== PDZ-GEF – Dizzy isoform AII, Drosophila melanogaster ==

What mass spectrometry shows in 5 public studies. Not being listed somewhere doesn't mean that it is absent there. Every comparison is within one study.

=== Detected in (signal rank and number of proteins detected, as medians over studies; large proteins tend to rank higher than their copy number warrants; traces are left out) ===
head [no. 3300 of 5800 (2 studies, 2800 to 3700)]
prepupa [no. 4500 of 6900 (1 study)]

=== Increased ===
Drosophila S2R+ cells; Fl(2)d knockdown vs lacZ control knockdown: 1.6× (n=4)

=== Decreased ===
dissected guts of adult male Drosophila melanogaster; P. entomophila infection (6 h) vs uninfected: 1.5× (n=5)
dissected guts of adult male Drosophila melanogaster; P. entomophila infection (16 h) vs uninfected: 1.8× (n=5)
dissected guts of adult female Drosophila melanogaster; P. entomophila infection (16 h) vs uninfected: 1.7× (n=5)